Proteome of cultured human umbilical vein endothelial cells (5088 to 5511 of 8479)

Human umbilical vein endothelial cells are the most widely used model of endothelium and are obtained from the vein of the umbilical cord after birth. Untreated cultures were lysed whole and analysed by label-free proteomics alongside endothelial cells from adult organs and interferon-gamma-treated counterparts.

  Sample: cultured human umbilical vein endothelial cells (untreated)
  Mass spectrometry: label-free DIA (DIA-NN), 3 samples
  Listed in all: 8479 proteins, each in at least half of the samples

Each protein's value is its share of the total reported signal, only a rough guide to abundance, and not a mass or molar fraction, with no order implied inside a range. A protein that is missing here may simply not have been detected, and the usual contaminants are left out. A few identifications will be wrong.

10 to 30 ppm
  ABHD17B
  ACSF2
  AGTPBP1
  AGTRAP
  AHR
  AKT3
  ALG12
  ALKBH6
  ANAPC4
  ANKLE2
  ANKRD52
  AP3M2
  AP4S1
  AP5M1
  AP5Z1
  APH1A
  APPL2
  ATAT1
  ATN1
  BBX
  BCKDK
  BCL7A
  BOK
  BTD
  BTN2A1
  C2CD5
  C2orf76
  C5orf22
  C5orf24
  CAMKK2
  CANT1
  CARD16
  CBR4
  CC2D1B
  CCDC167
  CCNA2
  CD320
  CDH2
  CDK19
  CDK4
  CDKN1A
  CDKN2AIPNL
  CDKN2C
  CEACAM1
  CEP170B
  CFH
  CHM
  CIC
  CNNM3
  COL6A1
  CREBBP
  CRLF3
  CTCF
  CXADR
  CYBA
  DDX10
  DERL2
  DGCR6L
  DHRSX
  DHX33
  DKK1
  DNAJB14
  DOCK10
  DTNB/DTNA
  DVL2
  DYNLT3
  EIF1AD
  ELAPOR2
  ELOA
  ERCC6L
  ERI1
  FBH1
  FBXW9
  FECH
  FGGY
  FSD1
  GFOD2
  GK
  GMEB2
  GNB1L
  GNG10
  GPR143
  GTF2H4
  HDAC3
  HEXIM1
  HIRA
  HLTF
  HMGN2
  HPS6
  HTATIP2
  IFT22
  INIP
  INPP4A
  INTS6L/INTS6
  IRF2BP1
  ISCU
  KBTBD2
  KCNAB2
  KDM5B
  KIAA1191
  KIFAP3
  KNL1
  KRI1
  LDLRAP1
  LLGL1
  LMO7
  LNPK
  LPGAT1
  LRRC41
  LYRM4
  MALSU1
  MAST4
  MBD1
  MCCC1
  MECOM
  MED12
  MED14
  MEGF8
  MEN1
  METTL9
  MFN1
  MFSD5
  MIF4GD
  MIOS
  MLST8
  MME
  MOSPD2
  MPDZ
  MRFAP1
  MRPL33
  MTMR14
  MTPAP
  MYRIP
  NAALAD2
  NBEAL2
  NCOR1
  NDE1
  NHSL1
  NLRX1
  NME4
  NMNAT1
  NT5C3A
  NUMBL
  PAM
  PCF11
  PCMTD1
  PHACTR4
  PHLDB2
  PHRF1
  PIK3CA
  PKN3
  PLCD1
  PLEKHA5
  PLEKHG2
  POLR3F
  POP5
  PPIAL4C/PPIAL4G
  PRKD1
  PRORP
  PTPRG
  PXK
  RAB24
  RABEPK
  RAPGEF2
  RBM6
  RCE1
  RELCH
  RIMOC1
  RINT1
  RIOK3
  RMND5A
  RNF149
  RPS6KA4
  RSL24D1
  RSPRY1
  RTKN
  SBF1
  SCARA3
  SETD1A
  SFXN2
  SLC15A4
  SLC2A10
  SLC37A4
  SMG5
  SNX33
  SNX7
  SPATS2
  SPEN
  SPTY2D1
  SQLE
  SRPX2
  SYNE1
  TANGO2
  TASOR
  TBC1D2B
  TBCK
  TBPL1
  TCN2
  TDG
  TDP1
  TIMM29
  TMEM209
  TMEM259
  TMEM41B
  TMEM63A
  TMEM9
  TOMM20
  TRABD
  TRAFD1
  TRAPPC12
  TRAPPC2/TRAPPC2B
  TSEN34
  TSPAN13
  TSPAN18
  UBL7
  UBP1
  UXT
  VCAN
  VMA22
  VRK2
  WDR81
  WDTC1
  XIAP
  ZC2HC1A
  ZCCHC17
  ZDHHC3
  ZFP36L2
  ZNF618
  ZWILCH

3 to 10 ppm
  ACADS
  ACTR8
  AFF4
  AGPAT1
  AHDC1
  ANAPC16
  ANAPC2
  ARAF
  ARFIP2
  ARL10
  ASF1B
  ATF7
  ATG16L1
  ATG9A
  ATRAID
  BAG1
  BAK1
  BCKDHB
  BCL9L
  BRAF
  BRD1
  BSCL2
  C1orf198
  CARD6
  CASP2
  CCDC102A
  CCDC181
  CCDC61
  CCDC80
  CDK12
  CDK6
  CDKAL1
  CDS2
  CHD8
  CLN3
  COQ6
  CSNK1G1
  CTDNEP1
  CTU2
  CUX1
  CXXC1
  CYB561
  CYLD
  DCAF5
  DDX28
  DKK3
  DMAP1
  DNAJC16
  DYNLL2
  EARS2
  EDIL3
  EFEMP2
  EFR3A
  EPB41L5
  EPHA4
  EYA3
  F2R
  FAM133B
  FAM171A1
  FASTKD2
  FCSK
  FHIT
  FSAF1
  FTL
  FTSJ1
  GATC
  GFM2
  GFOD1
  GGA2
  GIMAP2
  GNPAT
  GTF2H1
  HABP4
  HECW2
  HIF1AN
  HNMT
  HSD17B7
  IFIH1
  IFT122
  IL18R1
  INSR
  IPO13
  IRAK1
  KAT7
  KIAA1671
  KLHL18
  KRIT1
  LDB2
  LONP2
  LPCAT3
  MAPK7
  MCEE
  MED20
  MED8
  MET
  METTL14
  MGMT
  MLF2
  MNAT1
  MORF4L2
  MPZL2
  MRPL32
  MTMR1
  MYO1G/MYO1D
  MZT1
  NEGR1
  NF1
  NFXL1
  NID2
  NT5C3B
  NUDT1
  NUS1
  PARD3
  PCDHGB7
  PCTP
  PDPK1
  PEX13
  PHF3
  PHKA2
  PHKG2
  PIKFYVE
  PLCD3
  PLEKHM1
  PLEKHM2
  PLGRKT
  POLA2
  POMGNT2
  PRKAG2
  PTP4A2
  PTPN2
  PTPRD
  RAB2B
  RALBP1
  RARS2
  RFLNA
  RNF123
  RNF167
  RPAP1
  RTN4IP1
  SAMD4B
  SDE2
  SESN2
  SIL1
  SIRPB1/SIRPA
  SLC1A4
  SLC23A2
  SLC30A6
  SLC30A9
  SLC7A5
  SLFN13/SLFN11
  SLIT2
  SMARCAL1
  ST6GAL1
  STARD13
  STX10
  STX18
  STX2
  STXBP5
  SUFU
  SULT1C4
  SYNJ1
  TACC2
  TAF5
  TAF7
  TAPBPL
  TARS2
  THAP11
  TIMM21
  TMLHE
  TMPPE
  TNFRSF10C
  TTI2
  UBE2J1
  UNC13B
  UNG
  URI1
  VEZF1
  VPS50
  VWA8
  WAC
  WARS2
  WASF1
  WASF3
  WBP4
  WDHD1
  WDR45B
  WIPI1
  ZBTB10
  ZDHHC21
  ZFYVE16
  ZFYVE21
  ZMIZ1
  ZNF512B
  ZNF609
  ZNF830